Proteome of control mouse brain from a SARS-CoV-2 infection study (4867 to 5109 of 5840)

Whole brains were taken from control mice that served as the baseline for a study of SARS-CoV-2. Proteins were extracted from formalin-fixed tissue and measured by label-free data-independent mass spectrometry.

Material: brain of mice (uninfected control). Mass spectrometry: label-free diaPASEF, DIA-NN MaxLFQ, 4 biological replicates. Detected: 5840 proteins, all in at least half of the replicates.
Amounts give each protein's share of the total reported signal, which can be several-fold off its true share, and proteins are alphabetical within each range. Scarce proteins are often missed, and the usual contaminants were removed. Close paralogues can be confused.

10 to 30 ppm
Multidrug resistance-associated protein 1 (Abcc1) [O35379]; Phospholipase ABHD3 (Abhd3) [Q91ZH7]; Uncharacterized protein C11orf96 homolog (Ag2) [Q3UPL5]; Alkyldihydroxyacetonephosphate synthase, peroxisomal (Agps) [Q8C0I1]; Angiotensinogen (Agt) [P11859]; Proline-rich AKT1 substrate 1 (Akt1s1) [Q9D1F4]; Protein amnionless (Amn) [Q99JB7]; Anaphase-promoting complex subunit 5 (Anapc5) [Q8BTZ4]; AP-4 complex subunit mu-1 (Ap4m1) [Q9JKC7]; Rho guanine nucleotide exchange factor 10 (Arhgef10) [Q8C033]; Rho guanine nucleotide exchange factor 18 (Arhgef18) [Q6P9R4]; Actin-related protein 2/3 complex subunit 1B (Arpc1b) [Q9WV32]; Ubiquitin-like protein ATG12 (Atg12) [Q9CQY1]; Tyrosine-protein kinase BAZ1B (Baz1b) [Q9Z277]; Bcl-2-like protein 2 (Bcl2l2) [P70345]; BET1 homolog (Bet1) [O35623]; C2 domain-containing protein 5 (C2cd5) [Q7TPS5]; Guanine nucleotide exchange factor C9orf72 homolog (C9orf72) [Q6DFW0]; Probable cysteine--tRNA ligase, mitochondrial (Cars2) [Q8BYM8]; Caspase-3 (Casp3) [P70677]; Chromobox protein homolog 1 (Cbx1) [P83917]; Cadherin-4 (Cdh4) [P39038]; Cyclin-dependent kinase 2-associated protein 1 (Cdk2ap1) [O35207]; Cyclin-dependent kinase 9 (Cdk9) [Q99J95]; Cadherin EGF LAG seven-pass G-type receptor 2 (Celsr2) [Q9R0M0]; Cilia- and flagella-associated protein 20 (Cfap20) [Q8BTU1]; Cytosolic iron-sulfur assembly component 2B (Ciao2b) [Q9D187]; Claudin-12 (Cldn12) [Q9ET43].
CCR4-NOT transcription complex subunit 3 (Cnot3) [Q8K0V4]; Consortin (Cnst) [Q8CBC4]; Contactin-associated protein like 5-1 (Cntnap5a) [Q0V8T9]; Protein cordon-bleu (Cobl) [Q5NBX1]; Coilin (Coil) [Q5SU73]; Collagen alpha-1(VI) chain (Col6a1) [Q04857]; COP9 signalosome complex subunit 7b (Cops7b) [Q8BV13]; Cytoplasmic polyadenylation element-binding protein 4 (Cpeb4) [Q7TN98]; Ceramide-1-phosphate transfer protein (Cptp) [Q8BS40]; Cyclic AMP-responsive element-binding protein 1 (Creb1) [Q01147]; Crooked neck-like protein 1 (Crnkl1) [P63154]; D-ribitol-5-phosphate cytidylyltransferase (Crppa) [Q5RJG7]; CBP80/20-dependent translation initiation factor (Ctif) [Q6PEE2]; Cullin-9 (Cul9) [Q80TT8]; Cytochrome P450 CYP2J9 (Cyp2j9) [Q924D1]; Cytochrome P450 2S1 (Cyp2s1) [Q9DBX6]; Cytochrome P450 4F3 (Cyp4f3/Cyp4f14) [Q99N16]; mRNA-decapping enzyme 1A (Dcp1a) [Q91YD3]; DDRGK domain-containing protein 1 (Ddrgk1) [Q80WW9]; Deoxyhypusine synthase (Dhps) [Q3TXU5]; Eukaryotic translation initiation factor 1A, X-chromosomal (Eif1ax) [Q8BMJ3]; Eukaryotic translation initiation factor 6 (Eif6) [O55135]; Ethanolamine-phosphate phospho-lyase (Etnppl) [Q8BWU8]; Actin-associated protein FAM107A (Fam107a) [Q78TU8]; Glycosaminoglycan xylosylkinase (Fam20b) [Q8VCS3]; F-BAR domain only protein 1 (Fcho1) [Q8K285]; Flap endonuclease 1 (Fen1) [P39749]; Fetuin-B (Fetub) [Q9QXC1].
Peptidyl-prolyl cis-trans isomerase FKBP1B (Fkbp1b) [Q9Z2I2]; FERM domain-containing protein 4A (Frmd4a) [Q8BIE6]; FRY like transcription coactivator (Fryl) [F8VQ05]; Large ribosomal subunit protein mL64 (Gadd45gip1) [Q9CR59]; Polypeptide N-acetylgalactosaminyltransferase 16 (Galnt16) [Q9JJ61]; Polypeptide N-acetylgalactosaminyltransferase 17 (Galnt17) [Q7TT15]; Neutral alpha-glucosidase C (Ganc) [Q8BVW0]; GRB2-associated and regulator of MAPK protein (Garem1) [Q3UFT3]; Glutamyl-tRNA(Gln) amidotransferase subunit B, mitochondrial (Gatb) [Q99JT1]; Glomulin (Glmn) [Q8BZM1]; Glycosylated lysosomal membrane protein (Glmp) [Q9JHJ3]; Glucosamine-6-phosphate deaminase 2 (Gnpda2) [Q9CRC9]; Golgi autoantigen, golgin subfamily b, macrogolgin 1 (Golgb1) [E9PVZ8]; Glycerol-3-phosphate acyltransferase 1, mitochondrial (Gpam) [Q61586]; Lysosomal cholesterol signaling protein (Gpr155) [A2AWR3]; Protein C10 (Grcc10) [O35127]; Glutamate receptor ionotropic, delta-2 (Grid2) [Q61625]; Glutamate receptor ionotropic, kainate 5 (Grik5) [Q61626]; G protein-coupled receptor kinase 5 (Grk5) [Q8VEB1]; Germ cell-specific gene 1-like protein (Gsg1l) [D3Z7H4]; Glutathione S-transferase Mu 2 (Gstm2) [P15626]; Beta-glucuronidase (Gusb) [P12265]; H-2 class I histocompatibility antigen, Q8 alpha chain (H2-Q8) [P14430]; Huntingtin-associated protein 1 (Hap1) [O35668]; Histone deacetylase 3 (Hdac3) [O88895]; Hephaestin (Heph) [Q9Z0Z4]; Biotin--protein ligase (Hlcs) [Q920N2]; High mobility group protein 20A (Hmg20a) [Q9DC33].
Homeodomain-only protein (Hopx) [Q8R1H0]; 3-keto-steroid reductase/17-beta-hydroxysteroid dehydrogenase 7 (Hsd17b7) [O88736]; 5-hydroxytryptamine receptor 2A (Htr2a) [P35363]; Cation-independent mannose-6-phosphate receptor (Igf2r) [Q07113]; Immunoglobulin kappa chain variable 12-41 (Igkv12-41) [P01635]; Immunoglobulin kappa variable 5-39 (Igkv5-39) [A0A075B5M7]; Type II inositol 1,4,5-trisphosphate 5-phosphatase (Inpp5b) [Q8K337]; Phosphatidylinositol polyphosphate 5-phosphatase type IV (Inpp5e) [Q9JII1]; Integrator complex subunit 7 (Ints7) [Q7TQK1]; Importin-13 (Ipo13) [Q8K0C1]; Voltage-gated potassium channel subunit beta-3 (Kcnab3) [P97382]; Potassium voltage-gated channel subfamily KQT member 3 (Kcnq3) [Q8K3F6]; Potassium channel subfamily T member 2 (Kcnt2) [D3Z649]; Potassium channel tetramerisation domain containing 17 (Kctd17) [E0CYQ0]; Kinesin-like protein KIF1B (Kif1b) [Q60575]; Importin subunit alpha-7 (Kpna6) [O35345]; Laminin subunit alpha-4 (Lama4) [P97927]; Inner nuclear membrane protein Man1 (Lemd3) [Q9WU40]; Leucine-rich repeat and immunoglobulin-like domain-containing nogo receptor-interacting protein 2 (Lingo2) [Q3URE9]; VIP36-like protein (Lman2l) [P59481]; Lon protease homolog 2, peroxisomal (Lonp2) [Q9DBN5]; Leucine-rich repeat and fibronectin type-III domain-containing protein 2 (Lrfn2) [Q80TG9]; Leucine-rich repeat-containing protein 4C (Lrrc4c) [Q8C031]; Leucine-rich repeat-containing protein 58 (Lrrc58) [Q3UGP9]; Leucine-rich repeat and transmembrane domain-containing protein 2 (Lrtm2) [Q8BGX3]; U6 snRNA-associated Sm-like protein LSm7 (Lsm7) [Q9CQQ8]; Mannosyl-oligosaccharide 1,2-alpha-mannosidase IB (Man1a2) [P39098]; Mesencephalic astrocyte-derived neurotrophic factor (Manf) [Q9CXI5].
Mitogen-activated protein kinase kinase kinase 10 (Map3k10) [Q66L42]; Mitogen-activated protein kinase kinase kinase 6 (Map3k6) [Q9WTR2]; Mitogen-activated protein kinase 14 (Mapk14) [P47811]; Matrilin-4 (Matn4) [O89029]; Mitochondrial antiviral-signaling protein (Mavs) [Q8VCF0]; MTOR-associated protein MEAK7 (Meak7) [Q8K0P3]; MOB kinase activator 2 (Mob2) [Q8VI63]; Motile sperm domain-containing protein 2 (Mospd2) [Q9CWP6]; Large ribosomal subunit protein uL2m (Mrpl2) [Q9D773]; Large ribosomal subunit protein bL21m (Mrpl21) [Q9D1N9]; Large ribosomal subunit protein uL24m (Mrpl24) [Q9CQ06]; Large ribosomal subunit protein uL3m (Mrpl3) [Q99N95]; Large ribosomal subunit protein mL49 (Mrpl49) [Q9CQ40]; Transcription termination factor 2, mitochondrial (Mterf2) [Q8BKY8]; Translation initiation factor IF-2, mitochondrial (Mtif2) [Q91YJ5]; Translation initiation factor IF-3, mitochondrial (Mtif3) [Q9CZD5]; Exosome RNA helicase MTR4 (Mtrex) [Q9CZU3]; Mevalonate kinase (Mvk) [Q9R008]; Myeloid differentiation primary response protein MyD88 (Myd88) [P22366]; NAC-alpha domain-containing protein 1 (Nacad) [Q5SWP3]; RNA cytidine acetyltransferase (Nat10) [Q8K224]; Neuron navigator 1 (Nav1) [Q8CH77]; Nuclear receptor coactivator 7 (Ncoa7) [Q6DFV7]; Neuropilin and tolloid-like protein 1 (Neto1) [Q8R4I7]; Sialidase-4 (Neu4) [Q8BZL1]; Neuralized-like protein 4 (Neurl4) [Q5NCX5]; Protein Niban 2 (Niban2) [Q8R1F1]; Nicotinamide/nicotinic acid mononucleotide adenylyltransferase 3 (Nmnat3) [Q99JR6].
8-oxo-dGDP phosphatase NUDT18 (Nudt18) [Q3U2V3]; Nucleoporin NUP188 (Nup188) [Q6ZQH8]; Nucleoporin Nup37 (Nup37) [Q9CWU9]; Nucleoporin Nup43 (Nup43) [P59235]; Nuclear RNA export factor 1 (Nxf1) [Q99JX7]; Neuronal tyrosine-phosphorylated phosphoinositide-3-kinase adapter 2 (Nyap2) [Q8BM65]; Pantothenate kinase 2, mitochondrial (Pank2) [Q7M753]; Protocadherin alpha-9 (Pcdha9/Pcdha10) [Q91Y11]; Phosducin-like protein 3 (Pdcl3) [Q8BVF2]; Sister chromatid cohesion protein PDS5 homolog A (Pds5a) [Q6A026]; 6-phosphofructo-2-kinase/fructose-2,6-bisphosphatase 1 (Pfkfb1) [P70266]; Phosphorylated adapter RNA export protein (Phax) [Q9JJT9]; Polyhomeotic-like protein 2 (Phc2) [Q9QWH1]; Phosphatidylinositol 4,5-bisphosphate 3-kinase catalytic subunit beta isoform (Pik3cb) [Q8BTI9]; Type 1 phosphatidylinositol 4,5-bisphosphate 4-phosphatase (Pip4p1) [Q3TWL2]; Platelet-activating factor acetylhydrolase (Pla2g7) [Q60963]; Pleckstrin (Plek) [Q9JHK5]; Podocalyxin-like protein 2 (Podxl2) [Q8CAE9]; GDP-fucose protein O-fucosyltransferase 2 (Pofut2) [Q8VHI3]; DNA-directed RNA polymerase II subunit RPB7 (Polr2g) [P62488]; Serine/threonine-protein phosphatase 2A 65 kDa regulatory subunit A beta isoform (Ppp2r1b) [Q7TNP2]; Prickle-like protein 1 (Prickle1) [Q3U5C7]; Protein arginine N-methyltransferase 7 (Prmt7) [Q922X9]; Proteasome subunit beta type-10 (Psmb10) [O35955]; 26S proteasome non-ATPase regulatory subunit 10 (Psmd10) [Q9Z2X2]; Glycogen phosphorylase, liver form (Pygl) [Q9ET01]; Uncharacterized protein KIAA0930 homolog (Q3UE31); Protein C1orf43 homolog (Q8R092).
R3H and coiled-coil domain-containing protein 1 (R3hcc1) [Q8BSI6]; Ras-related protein Rab-28 (Rab28) [Q99KL7]; Rap guanine nucleotide exchange factor (GEF) 1 (Rapgef1) [A0A5F8MPI9]; RanBP-type and C3HC4-type zinc finger-containing protein 1 (Rbck1) [Q9WUB0]; Reticulocalbin-1 (Rcn1) [Q05186]; Riboflavin kinase (Rfk) [Q8CFV9]; Regulator of MON1-CCZ1 complex (Rmc1) [Q8VC42]; Ribonuclease 4 (Rnase4) [Q9JJH1]; RING finger protein 11 (Rnf11) [Q9QYK7]; RING finger protein 141 (Rnf141) [Q99MB7]; E3 ubiquitin-protein ligase RNF170 (Rnf170) [Q8CBG9]; Roundabout homolog 1 (Robo1) [O89026]; RNA polymerase II-associated protein 3 (Rpap3) [Q9D706]; Myotubularin-related protein 13 (Sbf2) [E9PXF8]; Stromal cell-derived factor 2-like protein 1 (Sdf2l1) [Q9ESP1]; Serine dehydratase-like (Sdsl) [Q8R238]; Protein transport protein Sec61 subunit alpha isoform 2 (Sec61a2) [Q9JLR1]; Sentrin-specific protease 7 (Senp7) [Q8BUH8]; Corticosteroid-binding globulin (Serpina6) [Q06770]; Plasma protease C1 inhibitor (Serping1) [P97290]; Shootin-1 (Shtn1) [Q8K2Q9]; Signal-induced proliferation-associated 1-like protein 2 (Sipa1l2) [Q80TE4]; Signal-induced proliferation-associated 1-like protein 3 (Sipa1l3) [G3X9J0]; Urea transporter 1 (Slc14a1) [Q8VHL0]; Sodium-coupled neutral amino acid symporter 1 (Slc38a1) [Q8K2P7]; Zinc transporter SLC39A7 (Slc39a7) [Q31125]; Sphingomyelin phosphodiesterase 2 (Smpd2) [O70572]; SNARE-associated protein Snapin (Snapin) [Q9Z266].
Vacuolar-sorting protein SNF8 (Snf8) [Q9CZ28]; VPS10 domain-containing receptor SorCS1 (Sorcs1) [Q9JLC4]; Spermatogenesis-associated protein 2 (Spata2) [Q8K004]; SPATS2-like protein (Spats2l) [Q91WJ7]; Spindlin-1 (Spin1) [Q61142]; Sprouty-related, EVH1 domain-containing protein 2 (Spred2) [Q924S7]; STAM-binding protein (Stambp) [Q9CQ26]; Synaptotagmin-13 (Syt13) [Q9EQT6]; General receptor for phosphoinositides 1-associated scaffold protein (Tamalin) [Q9JJA9]; Ribosome quality control complex subunit TCF25 (Tcf25) [Q8R3L2]; L-threonine aldolase (Tha1) [Q6XPS7]; Threonine synthase-like 2 (Thnsl2) [Q80W22]; Thymocyte nuclear protein 1 (Thyn1) [Q91YJ3]; Transmembrane emp24 domain-containing protein 5 (Tmed5) [Q9CXE7]; Transmembrane protein 178B (Tmem178b) [A0A5F8MQ13]; Transmembrane and ubiquitin-like domain-containing protein 1 (Tmub1) [Q9JMG3]; Activated CDC42 kinase 1 (Tnk2) [O54967]; Transportin-1 (Tnpo1) [Q8BFY9]; TOM1-like protein 1 (Tom1l1) [Q923U0]; DNA topoisomerase 3-beta-1 (Top3b) [Q9Z321]; Torsin-2A (Tor2a) [Q8R1J9]; Tryptophan 5-hydroxylase 2 (Tph2) [Q8CGV2]; Transformer-2 protein homolog alpha (Tra2a) [Q6PFR5]; Trafficking protein particle complex subunit 2-like protein (Trappc2l) [Q9JME7]; Telomerase RNA component interacting RNase (Trir) [Q9D735]; Transient receptor potential cation channel subfamily M member 3 (Trpm3) [J9SQF3]; Tetratricopeptide repeat protein 27 (Ttc27) [Q8CD92]; Protein tweety homolog 2 (Ttyh2) [Q3TH73].
Thioredoxin domain-containing protein 15 (Txndc15) [Q6P6J9]; Ubiquitin-conjugating enzyme E2 D2B (Ube2d2b) [Q6ZWY6]; Ubiquitin-like protein 7 (Ubl7) [Q91W67]; E3 ubiquitin-protein ligase UBR2 (Ubr2) [Q6WKZ8]; Ubiquitin carboxyl-terminal hydrolase 13 (Usp13) [Q5BKP2]; Ubiquitin carboxyl-terminal hydrolase 33 (Usp33) [Q8R5K2]; Ubiquitin specific peptidase 35 (Usp35) [M0QWN7]; Vitronectin (Vtn) [P29788]; Actin-binding protein WASF2 (Wasf2) [Q8BH43]; WD repeat-containing protein 18 (Wdr18) [Q4VBE8]; WD repeat-containing protein 41 (Wdr41) [Q3UDP0]; Exportin-4 (Xpo4) [Q9ESJ0]; X-ray repair cross-complementing protein 6 (Xrcc6) [P23475]; Protein YIPF6 (Yipf6) [Q8BR70]; YTH domain-containing protein 1 (Ythdc1) [E9Q5K9]; Zinc finger protein 148 (Znf148) [Q61624]; Zinc-regulated GTPase metalloprotein activator 1 (Zng1) [Q8VEH6]; E3 ubiquitin-protein ligase ZNRF1 (Znrf1) [Q91V17]; Zinc finger SWIM domain-containing protein 8 (Zswim8) [Q3UHH1].